peroxiredoxin-1 (XP_020952403.1), Sus scrofa

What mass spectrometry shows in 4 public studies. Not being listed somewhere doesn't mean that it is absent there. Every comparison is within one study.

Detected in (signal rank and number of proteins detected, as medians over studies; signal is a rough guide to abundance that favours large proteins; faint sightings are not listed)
- muscle satellite cells; #48 of 2700 (1 study)
- skeletal muscle; #240 of 1800 (2 studies, 230 to 250)
- maxillary alveolar bone; #130 of 430 (1 study)
- skeletal muscle (upper arm); #260 of 1600 (1 study)
- mandibular alveolar bone; #130 of 400 (1 study)
- skeletal muscle (thigh); #290 of 1700 (1 study)
- triceps brachii muscle; #300 of 950 (1 study)
- heart; #400 of 1300 (2 studies, 320 to 480)
- biceps femoris muscle; #340 of 910 (1 study)

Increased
- skeletal muscle of domestic pigs; DMD exon 52 deletion vs wild type, 4 months old: 1.9× (n=4)
- skeletal muscle of domestic pigs; DMD exon 52 deletion vs wild type, older than 6 months: 3.2× (n=2)